# Proteome of Arabidopsis thaliana atg8 nine-gene mutant plants under carbon-replete control conditions (rows 1–265 of 4776)

Arabidopsis has nine ATG8 genes, which encode the ubiquitin-like protein that decorates autophagosome membranes and recruits cargo. Whole plants of a high-order mutant, made with CRISPR/Cas9 and labelled as lacking all nine ATG8 genes, were grown with a normal carbon supply. Proteins were quantified label-free from whole-plant extracts.

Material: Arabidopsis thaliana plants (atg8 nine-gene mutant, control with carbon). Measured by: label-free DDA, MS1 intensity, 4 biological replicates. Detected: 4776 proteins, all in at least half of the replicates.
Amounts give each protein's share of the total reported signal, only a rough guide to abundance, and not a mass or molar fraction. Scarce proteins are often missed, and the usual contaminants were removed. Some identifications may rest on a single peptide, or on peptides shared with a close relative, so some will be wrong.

| Rank | Gene name | Description | Share (%) |
| --- | --- | --- | --- |
| 1 | rbcL | Ribulose bisphosphate carboxylase large chain | 7.8 |
| 2 | RBCS-1A | Ribulose bisphosphate carboxylase small subunit 1A, chloroplastic | 4.7 |
| 3 | MS1 | 5-methyltetrahydropteroyltriglutamate--homocysteine methyltransferase 1 | 2.3 |
| 4 | GAPC1 | Glyceraldehyde-3-phosphate dehydrogenase GAPC1, cytosolic | 2.2 |
| 5 | CAT3 | Catalase-3 | 0.98 |
| 6 | SAHH1 | Adenosylhomocysteinase 1 | 0.89 |
| 7 | LOS1 | Elongation factor 2 | 0.88 |
| 8 | At1g07940 | Elongation factor 1-alpha | 0.81 |
| 9 | RCA | Ribulose bisphosphate carboxylase/oxygenase activase, chloroplastic | 0.77 |
| 10 | SPP2 | Probable sucrose-phosphatase 2 | 0.75 |
| 11 | RBCS-3B | Ribulose bisphosphate carboxylase small subunit 3B, chloroplastic | 0.71 |
| 12 | MDH1 | Malate dehydrogenase 1, cytoplasmic | 0.68 |
| 13 | TKL-1 | Transketolase-1, chloroplastic | 0.65 |
| 14 | HSP70-1 | Heat shock 70 kDa protein 1 | 0.64 |
| 15 | FBA8 | Fructose-bisphosphate aldolase 8, cytosolic | 0.62 |
| 16 | ENO2 | Bifunctional enolase 2/transcriptional activator | 0.57 |
| 17 | CPN60A1 | Chaperonin 60 subunit alpha 1, chloroplastic | 0.56 |
| 18 | HSP90-3 | Heat shock protein 90-3 | 0.55 |
| 19 | CTIMC | Triosephosphate isomerase, cytosolic | 0.53 |
| 20 | PGK1 | Phosphoglycerate kinase 1, chloroplastic | 0.51 |
| 21 | CICDH | Cytosolic isocitrate dehydrogenase [NADP] | 0.48 |
| 22 | GLT1 | Glutamate synthase 1 [NADH], chloroplastic | 0.48 |
| 23 | METK4 | S-adenosylmethionine synthase 4 | 0.45 |
| 24 | CPN60B2 | Chaperonin 60 subunit beta 2, chloroplastic | 0.43 |
| 25 | FBA6 | Fructose-bisphosphate aldolase 6, cytosolic | 0.43 |
| 26 | GRF1 | 14-3-3-like protein GF14 chi | 0.43 |
| 27 | GAPA1 | Glyceraldehyde-3-phosphate dehydrogenase GAPA1, chloroplastic | 0.42 |
| 28 | AT5G62700.1 | tubulin beta chain 3 | 0.39 |
| 29 | FBA2 | Fructose-bisphosphate aldolase 2, chloroplastic | 0.39 |
| 30 | GSTF9 | Glutathione S-transferase F9 | 0.38 |
| 31 | GAPB | Glyceraldehyde-3-phosphate dehydrogenase GAPB, chloroplastic | 0.38 |
| 32 | APX1 | L-ascorbate peroxidase 1, cytosolic | 0.37 |
| 33 | At1g04820 | TORTIFOLIA 2, tubulin alpha-4 chain | 0.36 |
| 34 | ARP1 | Large ribosomal subunit protein uL3z | 0.36 |
| 35 | PPC1 | Phosphoenolpyruvate carboxylase 1 | 0.35 |
| 36 | ACT7 | Actin-7 | 0.33 |
| 37 | RPS4B | Small ribosomal subunit protein eS4y | 0.33 |
| 38 | TRX3 | Thioredoxin H3 | 0.32 |
| 39 | GLN2 | Glutamine synthetase, chloroplastic/mitochondrial | 0.31 |
| 40 | CPN20 | 20 kDa chaperonin, chloroplastic | 0.3 |
| 41 | BCA2 | Beta carbonic anhydrase 2, chloroplastic | 0.29 |
| 42 | TUFA | Elongation factor Tu, chloroplastic | 0.29 |
| 43 | At5g08680 | ATP synthase subunit beta-3, mitochondrial | 0.29 |
| 44 | AAC1 | ADP,ATP carrier protein 1, mitochondrial | 0.28 |
| 45 | PGK3 | Phosphoglycerate kinase 3, cytosolic | 0.28 |
| 46 | At4g23670 | Bet v I/Major latex protein domain-containing protein | 0.27 |
| 47 | RPL7AB | Large ribosomal subunit protein eL8y | 0.27 |
| 48 | GSTF10 | Glutathione S-transferase F10 | 0.27 |
| 49 | At3g58610 | Ketol-acid reductoisomerase, chloroplastic | 0.27 |
| 50 | NSP1 | Thiohydroximate-O-sulfate sulfur/sulfate-lyase (nitrile-forming) NSP1 | 0.27 |
| 51 | RPL4A | Large ribosomal subunit protein uL4z | 0.27 |
| 52 | ADK1 | Adenosine kinase 1 | 0.27 |
| 53 | CLPC1 | Chaperone protein ClpC1, chloroplastic | 0.26 |
| 54 | RPSaA | Small ribosomal subunit protein uS2z | 0.26 |
| 55 | RPS19A | Small ribosomal subunit protein eS19z | 0.26 |
| 56 | MDAR5 | Monodehydroascorbate reductase, chloroplastic/mitochondrial | 0.25 |
| 57 | ANN1 | Annexin D1 | 0.25 |
| 58 | RPL7B | Large ribosomal subunit protein uL30y | 0.25 |
| 59 | RPS18A | Small ribosomal subunit protein uS13z/uS13y/uS13x | 0.25 |
| 60 | RPS8A | Small ribosomal subunit protein eS8z | 0.25 |
| 61 | HSP70-6 | Heat shock 70 kDa protein 6, chloroplastic | 0.24 |
| 62 | FSD1 | Superoxide dismutase [Fe] 1, chloroplastic | 0.24 |
| 63 | RPL9B | Large ribosomal subunit protein uL6z/uL6y | 0.24 |
| 64 | ACO1 | Aconitate hydratase 1 | 0.23 |
| 65 | RPS9B | Small ribosomal subunit protein uS4z | 0.23 |
| 66 | UGP2 | UTP--glucose-1-phosphate uridylyltransferase 2 | 0.23 |
| 67 | GSTF2 | Glutathione S-transferase F2 | 0.23 |
| 68 | SHM4 | Serine hydroxymethyltransferase 4 | 0.22 |
| 69 | PGM1 | 2,3-bisphosphoglycerate-independent phosphoglycerate mutase 1 | 0.22 |
| 70 | RPS2C | Small ribosomal subunit protein uS5x | 0.22 |
| 71 | GLO2 | Glycolate oxidase 2 | 0.22 |
| 72 | CYP20-3 | Peptidyl-prolyl cis-trans isomerase CYP20-3, chloroplastic | 0.22 |
| 73 | RPS3B | Small ribosomal subunit protein uS3y | 0.22 |
| 74 | GLU1 | Ferredoxin-dependent glutamate synthase 1, chloroplastic/mitochondrial | 0.22 |
| 75 | RPL18AB | Large ribosomal subunit protein eL20y | 0.21 |
| 76 | GGAT1 | Glutamate--glyoxylate aminotransferase 1 | 0.21 |
| 77 | AAE3 | Oxalate--CoA ligase | 0.21 |
| 78 | TGG1 | Myrosinase 1 | 0.21 |
| 79 | atpB | ATP synthase subunit beta, chloroplastic | 0.21 |
| 80 | ASP2 | Aspartate aminotransferase, cytoplasmic isozyme 1 | 0.2 |
| 81 | CDC48A | Cell division control protein 48 homolog A | 0.2 |
| 82 | HSP90-5 | Heat shock protein 90-5, chloroplastic | 0.2 |
| 83 | CYP18-4 | Peptidyl-prolyl cis-trans isomerase CYP18-4 | 0.2 |
| 84 | CHC1 | Clathrin heavy chain 1 | 0.2 |
| 85 | NDK1 | Nucleoside diphosphate kinase 1 | 0.2 |
| 86 | PPC2 | Phosphoenolpyruvate carboxylase 2 | 0.2 |
| 87 | MS2 | 5-methyltetrahydropteroyltriglutamate--homocysteine methyltransferase 2 | 0.19 |
| 88 | GSTU20 | Glutathione S-transferase U20 | 0.19 |
| 89 | RACK1A | Small ribosomal subunit protein RACK1z | 0.19 |
| 90 | OASA1 | Cysteine synthase 1 | 0.19 |
| 91 | RPL23A | Large ribosomal subunit protein uL14x/uL14z/uL14y | 0.19 |
| 92 | TIF4A-2 | Eukaryotic initiation factor 4A-2 | 0.19 |
| 93 | RPL12A | Large ribosomal subunit protein bL12cz | 0.18 |
| 94 | RPL8A | Large ribosomal subunit protein uL2z | 0.18 |
| 95 | RGP2 | UDP-arabinopyranose mutase 2 | 0.18 |
| 96 | MDAR1 | Monodehydroascorbate reductase 1, peroxisomal | 0.18 |
| 97 | BAS1 | 2-Cys peroxiredoxin BAS1, chloroplastic | 0.18 |
| 98 | RPL15A | Large ribosomal subunit protein eL15z | 0.18 |
| 99 | MLP328 | MLP-like protein 328 | 0.18 |
| 100 | RPL11A | Large ribosomal subunit protein uL5z | 0.18 |
| 101 | ASP5 | Aspartate aminotransferase, chloroplastic | 0.18 |
| 102 | NIR1 | Ferredoxin--nitrite reductase, chloroplastic | 0.17 |
| 103 | RPS3AA | Small ribosomal subunit protein eS1z | 0.17 |
| 104 | GSTF8 | Glutathione S-transferase F8, chloroplastic | 0.17 |
| 105 | LAP1 | Leucine aminopeptidase 1 | 0.17 |
| 106 | VHA-A | V-type proton ATPase catalytic subunit A | 0.17 |
| 107 | RPS27AB | Ubiquitin-ribosomal protein eS31y fusion protein | 0.17 |
| 108 | PBP1 | PYK10-binding protein 1 | 0.17 |
| 109 | DHAR1 | Glutathione S-transferase DHAR1, mitochondrial | 0.17 |
| 110 | HSP70-14 | Heat shock 70 kDa protein 14 | 0.17 |
| 111 | RPS13A | Small ribosomal subunit protein uS15z | 0.17 |
| 112 | RPL5A | Large ribosomal subunit protein uL18z | 0.17 |
| 113 | atpA | ATP synthase subunit alpha, chloroplastic | 0.16 |
| 114 | NAI2 | TSA1-like protein | 0.16 |
| 115 | NIT1 | Nitrilase 1 | 0.16 |
| 116 | RPS6B | Small ribosomal subunit protein eS6y | 0.16 |
| 117 | RPL18C | Large ribosomal subunit protein eL18x | 0.16 |
| 118 | RPS16A | Small ribosomal subunit protein uS9z | 0.16 |
| 119 | CPN60 | Chaperonin CPN60, mitochondrial | 0.15 |
| 120 | At1g32060 | Phosphoribulokinase, chloroplastic | 0.15 |
| 121 | RPP2B | Large ribosomal subunit protein P2y | 0.15 |
| 122 | RPL14B | Large ribosomal subunit protein eL14y | 0.15 |
| 123 | RPS5B | Small ribosomal subunit protein uS7y | 0.15 |
| 124 | AAE7 | Acetate/butyrate--CoA ligase AAE7, peroxisomal | 0.15 |
| 125 | RAN1 | GTP-binding nuclear protein Ran-1 | 0.15 |
| 126 | CYSC1 | Bifunctional L-3-cyanoalanine synthase/cysteine synthase C1, mitochondrial | 0.15 |
| 127 | RPL13B | Large ribosomal subunit protein eL13z | 0.15 |
| 128 | AT5G13420.1 | Glc-hypersensitive mutant 2, transaldolase 2 | 0.15 |
| 129 | CYP19-1 | Peptidyl-prolyl cis-trans isomerase CYP19-1 | 0.15 |
| 130 | PGD2 | 6-phosphogluconate dehydrogenase, decarboxylating 2 | 0.15 |
| 131 | METK3 | S-adenosylmethionine synthase 3 | 0.15 |
| 132 | RPL6C | Large ribosomal subunit protein eL6x | 0.14 |
| 133 | At1g23190 | Probable phosphoglucomutase, cytoplasmic 1 | 0.14 |
| 134 | RPS11A | Small ribosomal subunit protein uS17z | 0.14 |
| 135 | At3g47520 | Malate dehydrogenase, chloroplastic | 0.14 |
| 136 | At1g53240 | Malate dehydrogenase 1, mitochondrial | 0.14 |
| 137 | PDIL1-1 | Protein disulfide isomerase-like 1-1 | 0.14 |
| 138 | ASN2 | Asparagine synthetase [glutamine-hydrolyzing] 2 | 0.14 |
| 139 | ACT8 | Actin-8 | 0.14 |
| 140 | RPL27C | Large ribosomal subunit protein eL27x | 0.14 |
| 141 | CORI3 | Cystine lyase CORI3 | 0.14 |
| 142 | NADP-ME2 | NADP-dependent malic enzyme 2 | 0.14 |
| 143 | At3g55800 | Sedoheptulose-1,7-bisphosphatase, chloroplastic | 0.13 |
| 144 | RPS15AA | Small ribosomal subunit protein uS8z/uS8w | 0.13 |
| 145 | MTHFR1 | Methylenetetrahydrofolate reductase (NADH) 1 | 0.13 |
| 146 | GLDP1 | Glycine dehydrogenase (decarboxylating) 1, mitochondrial | 0.13 |
| 147 | ADH2 | Alcohol dehydrogenase class-3 | 0.13 |
| 148 | RPP0B | Large ribosomal subunit protein uL10y | 0.13 |
| 149 | PLDALPHA1 | Phospholipase D alpha 1 | 0.13 |
| 150 | At2g07698 | ATP synthase subunit alpha, mitochondrial | 0.13 |
| 151 | MLP423 | MLP-like protein 423 | 0.13 |
| 152 | GSTU19 | Glutathione S-transferase U19 | 0.12 |
| 153 | SIR | Assimilatory sulfite reductase (ferredoxin), chloroplastic | 0.12 |
| 154 | RPL10C | Large ribosomal subunit protein uL16x | 0.12 |
| 155 | PGD3 | 6-phosphogluconate dehydrogenase, decarboxylating 3, chloroplastic | 0.12 |
| 156 | At2g31390 | Probable fructokinase-1 | 0.12 |
| 157 | RACK1B | Small ribosomal subunit protein RACK1y | 0.12 |
| 158 | HEMC | Porphobilinogen deaminase, chloroplastic | 0.12 |
| 159 | CARB | Carbamoyl phosphate synthase arginine-specific large chain, chloroplastic | 0.12 |
| 160 | RPL27AB | Large ribosomal subunit protein uL15y | 0.12 |
| 161 | At4g23680 | Bet v I/Major latex protein domain-containing protein | 0.12 |
| 162 | RPS7C | Small ribosomal subunit protein eS7x | 0.12 |
| 163 | PSBO2 | Oxygen-evolving enhancer protein 1-2, chloroplastic | 0.12 |
| 164 | BIP2 | Heat shock 70 kDa protein BIP2 | 0.11 |
| 165 | RHM1 | Trifunctional UDP-glucose 4,6-dehydratase/UDP-4-keto-6-deoxy-D-glucose 3,5-epimerase/UDP-4-keto-L-rhamnose-reductase RHM1 | 0.11 |
| 166 | PSBQ2 | Oxygen-evolving enhancer protein 3-2, chloroplastic | 0.11 |
| 167 | RPI3 | Probable ribose-5-phosphate isomerase 3, chloroplastic | 0.11 |
| 168 | CHLI1 | Magnesium-chelatase subunit ChlI-1, chloroplastic | 0.11 |
| 169 | TCTP1 | Translationally-controlled tumor protein 1 | 0.11 |
| 170 | GLN1-2 | Glutamine synthetase cytosolic isozyme 1-2 | 0.11 |
| 171 | RBG7 | Glycine-rich RNA-binding protein 7 | 0.11 |
| 172 | GDCST | Aminomethyltransferase, mitochondrial | 0.11 |
| 173 | PGDH1 | D-3-phosphoglycerate dehydrogenase 1, chloroplastic | 0.11 |
| 174 | PRXIIE | Peroxiredoxin-2E, chloroplastic | 0.11 |
| 175 | RPL22B | Large ribosomal subunit protein eL22z | 0.11 |
| 176 | FBA3 | Fructose-bisphosphate aldolase 3, chloroplastic | 0.11 |
| 177 | IIL1 | 3-isopropylmalate dehydratase large subunit, chloroplastic | 0.11 |
| 178 | PSBP1 | Oxygen-evolving enhancer protein 2-1, chloroplastic | 0.11 |
| 179 | At3g52990 | Pyruvate kinase | 0.11 |
| 180 | GLO1 | Glycolate oxidase 1 | 0.11 |
| 181 | HOL1 | Thiocyanate methyltransferase 1 | 0.1 |
| 182 | GSA1 | Glutamate-1-semialdehyde 2,1-aminomutase 1, chloroplastic | 0.1 |
| 183 | ACO2 | 1-aminocyclopropane-1-carboxylate oxidase 2 | 0.1 |
| 184 | RPS12C | Small ribosomal subunit protein eS12y | 0.1 |
| 185 | RPS20B | Small ribosomal subunit protein uS10y | 0.1 |
| 186 | LOX2 | Lipoxygenase 2, chloroplastic | 0.1 |
| 187 | GDH2 | Glutamate dehydrogenase 2 | 0.1 |
| 188 | HSP90-7 | Endoplasmin homolog | 0.1 |
| 189 | ASP1 | Aspartate aminotransferase, mitochondrial | 0.1 |
| 190 | At2g20420 | Succinate--CoA ligase [ADP-forming] subunit beta, mitochondrial | 0.1 |
| 191 | RPS17B | Small ribosomal subunit protein eS17y | 0.1 |
| 192 | PSBQ1 | Oxygen-evolving enhancer protein 3-1, chloroplastic | 0.1 |
| 193 | ADH1 | Alcohol dehydrogenase class-P | 0.1 |
| 194 | GSL-OH | Probable 2-oxoacid dependent dioxygenase | 0.099 |
| 195 | MLP34 | MLP-like protein 34 | 0.099 |
| 196 | RPL17A | Large ribosomal subunit protein uL22z | 0.099 |
| 197 | RPL10AA | Large ribosomal subunit protein uL1z | 0.098 |
| 198 | RPS25E | Small ribosomal subunit protein eS25w | 0.097 |
| 199 | FDH1 | Formate dehydrogenase, chloroplastic/mitochondrial | 0.096 |
| 200 | RPL23AA | Large ribosomal subunit protein uL23z | 0.096 |
| 201 | GLX1 | Lactoylglutathione lyase GLX1 | 0.096 |
| 202 | CPEFG | Elongation factor G, chloroplastic | 0.096 |
| 203 | RBCS-1B | Ribulose bisphosphate carboxylase small subunit 1B, chloroplastic | 0.096 |
| 204 | At3g45190 | SIT4 phosphatase-associated family protein | 0.095 |
| 205 | At1g52810 | 2-oxoglutarate (2OG) and Fe(II)-dependent oxygenase superfamily protein | 0.095 |
| 206 | OMT1 | Flavone 3'-O-methyltransferase 1 | 0.095 |
| 207 | HPR | Glycerate dehydrogenase HPR, peroxisomal | 0.094 |
| 208 | GAPC2 | Glyceraldehyde-3-phosphate dehydrogenase GAPC2, cytosolic | 0.093 |
| 209 | At1g09310 | SVB-like | 0.092 |
| 210 | PETs | Polyprotein of EF-Ts, chloroplastic | 0.092 |
| 211 | UBA1 | Ubiquitin-activating enzyme E1 1 | 0.091 |
| 212 | CRT1 | Calreticulin-1 | 0.091 |
| 213 | At5g53850 | Probable bifunctional methylthioribulose-1-phosphate dehydratase/enolase-phosphatase E1 | 0.091 |
| 214 | RPS14A | Small ribosomal subunit protein uS11z | 0.091 |
| 215 | CAC2 | Biotin carboxylase, chloroplastic | 0.091 |
| 216 | RPL21A | Large ribosomal subunit protein eL21z/eL21y | 0.091 |
| 217 | At2g21390 | Coatomer subunit alpha-2 | 0.09 |
| 218 | ACO3 | Aconitate hydratase 3, mitochondrial | 0.09 |
| 219 | VHA-B3 | V-type proton ATPase subunit B3 | 0.09 |
| 220 | RPL32A | Large ribosomal subunit protein eL32z | 0.089 |
| 221 | TUBB7 | Tubulin beta-7 chain | 0.089 |
| 222 | YchF1 | Obg-like ATPase 1 | 0.088 |
| 223 | MDAR2 | Monodehydroascorbate reductase 2 | 0.088 |
| 224 | MPA1 | Puromycin-sensitive aminopeptidase | 0.088 |
| 225 | CP31A | 31 kDa ribonucleoprotein, chloroplastic | 0.088 |
| 226 | APA1 | Aspartic proteinase A1 | 0.087 |
| 227 | CYP18-3 | Peptidyl-prolyl cis-trans isomerase CYP18-3 | 0.087 |
| 228 | THFS | Formate--tetrahydrofolate ligase | 0.086 |
| 229 | LPD1 | Dihydrolipoyl dehydrogenase 1, mitochondrial | 0.086 |
| 230 | ALAAT1 | Alanine aminotransferase 1, mitochondrial | 0.085 |
| 231 | THI1 | Thiamine thiazole synthase, chloroplastic | 0.085 |
| 232 | APM1 | Aminopeptidase M1 | 0.085 |
| 233 | At1g29880 | Glycine--tRNA ligase, mitochondrial 1 | 0.084 |
| 234 | TSN2 | Ribonuclease TUDOR 2 | 0.084 |
| 235 | GRF3 | 14-3-3-like protein GF14 psi | 0.084 |
| 236 | RPL13AA | Large ribosomal subunit protein uL13z | 0.084 |
| 237 | GRF10 | 14-3-3-like protein GF14 epsilon | 0.083 |
| 238 | CAT2 | Catalase-2 | 0.083 |
| 239 | HSP70-9 | Heat shock 70 kDa protein 9, mitochondrial | 0.082 |
| 240 | PFP-ALPHA1 | Pyrophosphate--fructose 6-phosphate 1-phosphotransferase subunit alpha 1 | 0.081 |
| 241 | GSH1 | Glutamate--cysteine ligase, chloroplastic | 0.081 |
| 242 | GSTU1 | Glutathione S-transferase U1 | 0.08 |
| 243 | OASB | Cysteine synthase, chloroplastic/chromoplastic | 0.08 |
| 244 | NDPK3 | Nucleoside diphosphate kinase III, chloroplastic/mitochondrial | 0.079 |
| 245 | RPL6A | Large ribosomal subunit protein eL6z | 0.079 |
| 246 | IMDH1 | 3-isopropylmalate dehydrogenase 1, chloroplastic | 0.078 |
| 247 | ACLB-2 | ATP-citrate synthase beta chain protein 2 | 0.078 |
| 248 | DAP | LL-diaminopimelate aminotransferase, chloroplastic | 0.077 |
| 249 | At3g12390 | Nascent polypeptide-associated complex subunit alpha-like protein 1 | 0.077 |
| 250 | CCT3 | T-complex protein 1 subunit gamma | 0.077 |
| 251 | RPL30C | Large ribosomal subunit protein eL30x | 0.077 |
| 252 | AXS1 | UDP-D-apiose/UDP-D-xylose synthase 1 | 0.075 |
| 253 | BCA1 | Beta carbonic anhydrase 1, chloroplastic | 0.075 |
| 254 | PREP1 | Presequence protease 1, chloroplastic/mitochondrial | 0.075 |
| 255 | RH3 | DEAD-box ATP-dependent RNA helicase 3, chloroplastic | 0.075 |
| 256 | HSP70-3 | Heat shock 70 kDa protein 3 | 0.075 |
| 257 | PSAT1 | Phosphoserine aminotransferase 1, chloroplastic | 0.075 |
| 258 | AT1G10630.2 | ADP-ribosylation factor A1F | 0.075 |
| 259 | TPP2 | Tripeptidyl-peptidase 2 | 0.074 |
| 260 | P23-1 | Co-chaperone protein p23-1 | 0.073 |
| 261 | RPL26A | Large ribosomal subunit protein uL24z | 0.073 |
| 262 | UGD3 | UDP-glucose 6-dehydrogenase 3 | 0.073 |
| 263 | FBA1 | Fructose-bisphosphate aldolase 1, chloroplastic | 0.073 |
| 264 | CCaP1 | Cytosolic calcium-binding protein 1 | 0.073 |
| 265 | RPL13AB | Large ribosomal subunit protein uL13y | 0.073 |

Rubisco large and small subunits dominate, followed by methionine synthase, cytosolic GAPDH, catalase-3 and elongation factors, the usual composition of photosynthetic tissue.